eif3ha – Eukaryotic translation initiation factor 3 subunit H-A, Danio rerio

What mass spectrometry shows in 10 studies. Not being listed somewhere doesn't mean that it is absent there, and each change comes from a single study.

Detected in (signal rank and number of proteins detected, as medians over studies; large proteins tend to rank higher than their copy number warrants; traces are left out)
• liver  rank 900 of 5200 (1 study)
• endothelial cells  rank 580 of 2000 (1 study)
• embryo  rank 1100 of 5700 (2 studies, 1000 to 1200)
• PAC2 cells  rank 1200 of 6400 (1 study)
• larval trunk  rank 1200 of 5700 (1 study)
• larva  rank 1200 of 3700 (2 studies, 640 to 1800)
• sperm  rank 1600 of 4700 (1 study)
• atrium  rank 3200 of 5300 (1 study)
• ventricle  rank 3500 of 5000 (1 study)